Cd40 Tumor necrosis factor receptor superfamily member 5 in Mus musculus

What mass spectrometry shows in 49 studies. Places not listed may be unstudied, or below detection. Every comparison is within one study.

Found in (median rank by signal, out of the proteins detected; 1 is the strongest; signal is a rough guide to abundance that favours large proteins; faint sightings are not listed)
• B cells  rank 1600 of 6000 (3 studies, 1300 to 3500)
• bone marrow-derived macrophages  rank 1700 of 4900 (4 studies, 750 to 2600)
• marginal zone B cells  rank 1700 of 4900 (1 study)
• splenic marginal zone B cells  rank 1700 of 4900 (1 study)
• peritoneal macrophages  rank 2200 of 6800 (1 study)
• glomerulus  rank 2200 of 6300 (3 studies, 1500 to 3700)
• activated B cells  rank 2600 of 7800 (2 studies, 2500 to 2700)
• peritoneal exudate cells  rank 2100 of 4700 (1 study)
• spleen B cells  rank 2600 of 5900 (2 studies, 2300 to 2900)
• kidney glomerulus  rank 3200 of 8800 (1 study)
• induced regulatory T cells  rank 2100 of 3800 (1 study)
• BV-2 cells  rank 3400 of 8100 (1 study)
• spinal cord macrophages  rank 3600 of 8400 (1 study)
• bone marrow-derived dendritic cells  rank 2200 of 3200 (1 study)
• glomerular endothelial cells  rank 2800 of 4000 (1 study)
• MutuDC cells  rank 3600 of 6400 (1 study)
• lung tumor  rank 3400 of 5500 (1 study)
• BMA3.1A7 cells  rank 3600 of 5500 (1 study)
• J774A.1 cells  rank 3700 of 5900 (1 study)
• CD4+ T cells  rank 4200 of 7100 (1 study)
• glomeruli  rank 5000 of 9700 (1 study)
• NSC-34 cells  rank 4100 of 6300 (1 study)
• liver sinusoidal endothelial cells  rank 4300 of 6500 (1 study)
• splenic red pulp macrophages  rank 4300 of 6400 (1 study)
• lung  rank 4900 of 7900 (5 studies, 1500 to 5500)
• posterior presomitic mesoderm  rank 5000 of 7400 (1 study)
• spleen  rank 5600 of 8300 (1 study)

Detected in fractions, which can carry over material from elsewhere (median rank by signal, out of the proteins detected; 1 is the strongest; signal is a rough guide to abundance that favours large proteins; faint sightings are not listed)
• induced regulatory T cells, cell surface  rank 170 of 2400 (1 study)

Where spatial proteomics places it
• plasma membrane  E14TG2a cells
• mitochondrion (UniProt gives cell membrane and secreted)  RAW264.7 cells

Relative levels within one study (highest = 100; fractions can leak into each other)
• BV-2 cells 100, cultured microglia 12
• fractions of 4T1 cells: motile vesicles 100, 2800 g pellet 17, blebbisomes 12, large extracellular vesicles 9, down to small extracellular vesicles 4

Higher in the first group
• primary B cells from mouse lymph nodes, activated in culture | LPS + IL-4 stimulation vs naive | 1.8-fold (n=3)
• CD19+ B cells sorted from lymph nodes of adult C57BL/6 mice | LPS and IL-4 (24 h) vs naive | 2.3-fold (n=3)
• B cells purified from lymph nodes of adult C57BL/6 mice | anti-CD40 (40 h) vs naive | 2.1-fold (n=3)
• B cells purified from lymph nodes of adult C57BL/6 mice | anti-CD40 + IL-4 (40 h) vs naive | 3.8-fold (n=3)
• membrane fraction of bone marrow cells from INR leukemic mice co-cultured with bone marrow endothelial cells | Compound 27 Elovl1 inhibitor (7 days) vs vehicle | 2.3-fold (n=3)
• bone marrow-derived macrophages of C57BL/6 mice differentiated in culture with CSF1 | LPS vs untreated | quantified only in LPS (n=3)
• bone marrow-derived macrophages differentiated in vitro with M-CSF from C57BL/6J mice | LPS (10 ng/ml, 24 h) vs untreated | 7.5-fold (n=4)
• mouse embryonic fibroblasts and early iPSC colonies during reprogramming with Yamanaka factors | CYLD-deficient vs wild-type, day 3 of reprogramming | 3.2-fold (n=3)
• mouse embryonic fibroblasts and early iPSC colonies during reprogramming with Yamanaka factors | CYLD-deficient vs wild-type, day 4 of reprogramming | 1.9-fold (n=3)
• mouse embryonic fibroblasts and early iPSC colonies during reprogramming with Yamanaka factors | day 3 vs day 0 of reprogramming, CYLD-deficient | 3.6-fold (n=3)
• immortalized adult-derived mouse microglial (IMG) cells | interleukin-4 (24 h) vs untreated, in wild type cells | 1.7-fold (n=3)
• immortalized adult-derived mouse microglial (IMG) cells | LPS (24 h) vs untreated, in wild type cells | 13-fold (n=3)
• immortalized adult-derived mouse microglial (IMG) cells | LPS (24 h) vs untreated, in Kdm5b knockout cells | 9.2-fold (n=3)
• immortalized bone marrow-derived macrophages (iBMDMs) from mouse | LPS (200 ng/ml, 8 h) vs untreated | 3.4-fold (n=4)
• immortalised bone marrow-derived macrophages (iBMDM) from mice, control sgRNA | LPS (12 h) vs untreated | quantified only in WT LPS 12 h (n=4)
• immortalized mouse macrophages with CRISPR MARCKS knockout | LPS (6 h) vs untreated, in MARCKS knockout cells | 18-fold (n=3)
• immortalized mouse macrophages with CRISPR MARCKS knockout | LPS (24 h) vs untreated, in MARCKS knockout cells | 18-fold (n=3)
• kidney of adult male C57BL/6 mice | sepsis-associated acute kidney injury vs sepsis without kidney injury, both 24 h after LPS | 4.3-fold (n=6)
• liver of mice | CDAHFD vs regular chow | 2.2-fold (n=6)
• macrophages differentiated in culture from mouse Hoxb8 progenitors with M-CSF | LPS (100 ng/ml, 24 h) vs untrained | quantified only in LPS (n=4)
• macrophages differentiated in culture from mouse Hoxb8 progenitors with M-CSF | poly(I:C) (10 µg/ml, 24 h) vs untrained | quantified only in poly(I:C) (n=4)
• MutuDC dendritic cell line from mouse | CpG vs mock | 8.6-fold (n=3)
• MutuDC dendritic cell line from mouse | bafilomycin A1 vs mock | 4.8-fold (n=3)
• phagosomes isolated from RAW264.7 mouse macrophages | IFN-γ activation vs resting | quantified only in IFN-γ (n=3)
• RAW264.7-Dox-Cas9 mouse macrophage cells with Cas9 induced by doxycycline | LPS vs untreated, in ROSA control knockout cells | 3.9-fold (n=3)
• spleen of C57BL/6J mice | 4 weeks vs 1 week of age | 4-fold (n=10)

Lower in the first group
• primary B cells from mouse lymph nodes | activated vs naive | 1.7-fold (n=3)
• bone marrow-derived macrophages differentiated in vitro with M-CSF from C57BL/6J mice | LPS plus dexamethasone vs LPS alone (24 h) | 1.8-fold (n=4)
• immortalized adult-derived mouse microglial (IMG) cells | Kdm5b knockout pool vs wild type, both with LPS for 24 h | 2.1-fold (n=3)
• immortalized bone marrow-derived macrophages (iBMDMs) from mouse | norbergenin (50 µM, 1 h) pretreatment before LPS vs LPS alone | 2.9-fold (n=4)
• kidney of C57BL/6J mice | 4 weeks vs 1 week of age | 2.8-fold (n=10)

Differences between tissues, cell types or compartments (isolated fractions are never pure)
• extracellular vesicles from mouse 4T1 breast cancer cells | MoVes vs small EVs | 26-fold higher (n=3)
• extracellular vesicles from mouse 4T1 breast cancer cells | MoVes vs large EVs | 9.2-fold higher (n=3)
• Mus musculus | brain capillary fraction vs whole brain lysate | quantified only in brain capillaries (n=4)
• Mus musculus | cTECs vs mTECs | 1.4-fold lower (n=3)
• Mus musculus | pDC vs cDC1 | 5.7-fold lower (n=4)
• Mus musculus | pDC vs cDC2 | 6.2-fold lower (n=4)